Chymase (CMA1), Homo sapiens

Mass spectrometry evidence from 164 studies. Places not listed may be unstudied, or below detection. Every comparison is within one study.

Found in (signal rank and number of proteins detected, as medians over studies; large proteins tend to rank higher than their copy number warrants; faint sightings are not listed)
- adipose tissue mast cells: no. 4 of 3000 (1 study)
- skin mast cells: no. 5 of 2900 (1 study)
- skin-derived mast cells: no. 27 of 4100 (1 study)
- temporal artery: no. 78 of 4200 (1 study)
- thoracic aorta: no. 310 of 6800 (1 study)
- occipital artery: no. 290 of 4200 (1 study)
- dermis: no. 230 of 2300 (3 studies, 10 to 340)
- melanoma: no. 370 of 6100 (2 studies, 63 to 680)
- subcutaneous adipose tissue: no. 320 of 3900 (3 studies, 290 to 440)
- coronary artery: no. 150 of 880 (1 study)
- skin: no. 230 of 2000 (13 studies, middle half 160 to 400)
- skull bone marrow: no. 350 of 4300 (1 study)
- mammary gland: no. 170 of 950 (1 study)
- colon submucosa/wall: no. 300 of 3000 (1 study)
- seminal vesicle: no. 320 of 1800 (1 study)
- palmar fascia: no. 100 of 160 (1 study)
- uterosacral ligament: no. 240 of 870 (1 study)
- visceral adipose tissue: no. 410 of 2400 (2 studies, 250 to 570)
- jejunal mucosa: no. 690 of 6400 (1 study)
- appendix: no. 390 of 2000 (1 study)
- sural nerve: no. 270 of 920 (1 study)
- olfactory mucosa: no. 540 of 3300 (1 study)
- breast: no. 430 of 1900 (5 studies, 170 to 710)
- melanoma tumor: no. 520 of 2700 (1 study)
- lymph node perfusate: no. 390 of 1500 (1 study)
- oral squamous cell carcinoma: no. 690 of 4600 (1 study)
- intestine: no. 500 of 2400 (2 studies, 390 to 620)
- colon: no. 690 of 4300 (9 studies, middle half 350 to 1000)
- urinary bladder: no. 710 of 4600 (1 study)
- ileum: no. 640 of 3500 (1 study)
- bile duct: no. 380 of 880 (1 study)
- prostate: no. 360 of 720 (1 study)
- gingiva: no. 520 of 1400 (1 study)
- interventricular septum: no. 1000 of 5400 (1 study)
- femoral artery: no. 850 of 3600 (1 study)
- colon mucosa: no. 860 of 3700 (4 studies, 670 to 1200)
- rectal cancer: no. 910 of 4000 (1 study)
- dermal interstitial fluid: no. 520 of 1300 (1 study)
- skull: no. 950 of 4200 (2 studies, 540 to 1400)
- ascending colon: no. 700 of 2300 (1 study)
- anus: no. 750 of 2600 (1 study)
- right atrial appendage: no. 950 of 3900 (1 study)
- terminal ileum: no. 600 of 1500 (1 study)
- breast tumor: no. 920 of 2900 (5 studies, 220 to 1700)
- pancreatic stroma: no. 770 of 2000 (1 study)
- proximal colon: no. 680 of 1600 (1 study)
- left ventricle myocardium: no. 740 of 1800 (2 studies, 540 to 940)
- nasal mucosa: no. 870 of 2400 (2 studies, 400 to 1300)
- duodenum: no. 690 of 1500 (1 study)
- pelvis: no. 1400 of 5400 (1 study)
- left atrium: no. 1400 of 5300 (1 study)
- pancreas: no. 980 of 2600 (5 studies, 780 to 3100)
- pancreatic tumor: no. 1400 of 5100 (4 studies, 1100 to 2800)
- pancreatic tumor stroma: no. 860 of 1900 (1 study)
- heart: no. 1300 of 4300 (2 studies, 660 to 1900)
- colorectal tumor: no. 1400 of 4700 (4 studies, 1100 to 1600)
- left atrial appendage: no. 960 of 2200 (1 study)
- distal colon: no. 810 of 1600 (1 study)
- fibroblastic foci: no. 1100 of 2700 (1 study)
- myocardium: no. 1700 of 6000 (1 study)
- exocrine pancreas: no. 1800 of 6700 (1 study)
- iris: no. 1300 of 2800 (1 study)
- testis: no. 1600 of 3900 (2 studies, 1400 to 1800)
- synovial membrane: no. 2100 of 7000 (1 study)
- lung: no. 1800 of 4600 (6 studies, 1100 to 3400)
- skeletal muscle: no. 1300 of 2400 (11 studies, middle half 930 to 1300)
- esophagus: no. 1800 of 4700 (2 studies, 1400 to 2200)
- muscle-tendon tissue: no. 1500 of 3000 (1 study)
- soleus muscle: no. 1800 of 4700 (2 studies, 1300 to 2400)
- pelvis bone marrow: no. 2000 of 5500 (1 study)
- head and neck squamous cell carcinoma tumor: no. 2600 of 9200 (1 study)
- tonsil: no. 1600 of 3600 (2 studies, 990 to 2300)
- vertebra: no. 2100 of 5700 (1 study)
- oral squamous cell carcinoma tissue: no. 1200 of 1700 (1 study)
- carotid atherosclerotic plaque: no. 2000 of 4400 (1 study)
- type 2 skeletal muscle fibers: no. 1300 of 1900 (1 study)
- infrarenal aorta: no. 1500 of 2300 (1 study)
- adrenal gland: no. 2500 of 6300 (1 study)
- left ventricle: no. 2200 of 4700 (4 studies, 1400 to 2500)
- liver: no. 2600 of 6500 (2 studies, 2200 to 3100)
- heart left ventricle: no. 2700 of 6800 (2 studies, 1700 to 3700)
- aortic valve: no. 2000 of 3800 (1 study)
- sonicate fluid: no. 1800 of 2700 (1 study)
- exocrine pancreas parenchyma: no. 1700 of 2500 (1 study)
- right atrium: no. 2500 of 5200 (2 studies, 1600 to 3400)
- paraganglioma: no. 2100 of 3500 (1 study)
- kidney: no. 2500 of 4400 (2 studies, 1400 to 3600)
- lung tumor: no. 3100 of 6600 (3 studies, 2400 to 4500)
- craniopharyngioma: no. 2300 of 3600 (1 study)
- vertebra bone marrow: no. 2900 of 5400 (1 study)
- kidney tubulointerstitium: no. 3900 of 6800 (1 study)
- pancreatic neuroendocrine neoplasm: no. 4000 of 7000 (1 study)
- pancreatic islets: no. 4600 of 6900 (1 study)
- colon goblet cells: no. 4600 of 6800 (1 study)
- skin tumor: no. 4500 of 6500 (1 study)
- Merkel cell carcinoma xenograft tumor (Homo sapiens with Mus musculus): no. 6700 of 11000 (1 study)

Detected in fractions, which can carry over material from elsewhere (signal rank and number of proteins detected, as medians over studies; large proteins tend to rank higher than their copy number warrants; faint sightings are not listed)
- skin, amyloid fibril extract: no. 13 of 1900 (1 study)
- dermis, guanidine-extractable matrix: no. 28 of 140 (1 study)
- left ventricle, extracellular matrix: no. 39 of 190 (1 study)
- lung, insoluble fraction: no. 110 of 1400 (1 study)
- palmar fascia, decellularized extracellular matrix: no. 63 of 430 (1 study)
- dermis, salt-extractable matrix: no. 100 of 640 (1 study)
- skin, cellular extract: no. 200 of 1500 (1 study)
- aorta, heparin cation exchange peak: no. 280 of 1900 (1 study)

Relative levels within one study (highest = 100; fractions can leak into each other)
- stromal vascular fraction 100, white adipose tissue 21, adipocytes 2
- fractions of aorta: heparin cation exchange peak 100, anion exchange late peak 33, whole extract 21

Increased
- esophageal biopsies from humans; Barrett's esophagus vs normal esophagus: 3x (n=5)
- human induced pluripotent stem cells 201B7 vs human dermal fibroblasts HDF1388 in culture; iPSC 201B7 vs parental dermal fibroblasts: 2.4x (n=3)

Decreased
- surgically resected breast tissue from patients with triple-negative breast cancer; triple-negative breast tumor vs matched adjacent non-tumor tissue: 3.9x (n=9)
- extracellular vesicles isolated from the interstitium of human colon tissue; colon tumour vs non-tumour mucosa: 4.4x (n=10)
- formalin-fixed paraffin-embedded tissue from colorectal cancer patients; primary colorectal cancer tumour vs normal colon tissue: 4.9x (n=16)
- colon tissue of patients with metastatic colorectal cancer; primary colorectal carcinoma vs normal adjacent mucosa: 18x (n=4)
- colon tissue from colorectal cancer patients; colorectal cancer tumor vs adjacent normal tissue: 5.9x (n=45)
- colorectal adenocarcinoma tissue of colorectal cancer patients vs colonic mucosa of colorectal cancer patients; colorectal adenocarcinoma vs matched benign colonic mucosa: 2x (n=15)
- microdissected parenchymal regions of pancreas from pancreatic ductal adenocarcinoma patients; neoplastic parenchyma vs histologically healthy acinar parenchyma: 2.8x (n=9)
- intestinal biopsies (ileum or colon) from newly diagnosed, treatment-naive patients and healthy controls; Crohn's disease vs healthy control: 2.8x (n=67)
- left ventricular myocardial tissue of human adults; aortic valve stenosis vs mitral valve regurgitation: 2.3x (n=17)
- liver tissue of patients with metastatic colorectal cancer vs colon tissue of patients with metastatic colorectal cancer; liver metastasis vs normal adjacent colon mucosa: 50x (n=4)
- early-stage non-small cell lung cancer tumours; large cell carcinoma vs adenocarcinoma: 1.8x (n=22)
- skin biopsies of human volunteers and psoriasis patients; psoriatic lesional skin vs healthy skin: 2.7x (n=5)
- skin biopsies of human volunteers and psoriasis patients; lesional vs normally looking skin of psoriasis patients: 3.1x (n=5)
- full-thickness skin biopsies from leg wounds of healthy older adults; 2 days after wounding vs 1 day after wounding: 2.3x (n=14)
- full-thickness skin biopsies from leg wounds of healthy older adults; 7 days after wounding vs 1 day after wounding: 2.9x (n=14)
- uterine fibroid tissue from women undergoing surgery vs uterine myometrium tissue from women undergoing surgery for uterine fibroids; fibroid vs myometrium: 1.8x (n=39)

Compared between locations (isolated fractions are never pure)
- Homo sapiens; primary adipocytes vs stromal vascular fraction: 55x lower (n=7)
- guanidine-HCl extracts of thoracic aortic aneurysm tissue from patients; heparin cation exchange peak vs protein extract: 4.6x higher (n=4)
- laser-microdissected formalin-fixed paraffin-embedded lung sections from people with idiopathic pulmonary fibrosis; blood vessels vs alveoli: 3x higher (n=3)
- Homo sapiens; islets vs exocrine tissue, non-pregnant: 3.2x lower (n=6)
- Homo sapiens; stroma vs tumor epithelium: 8.5x higher (n=15)
- Homo sapiens; whole adipose tissue vs stromal vascular fraction: 4.5x lower (n=7)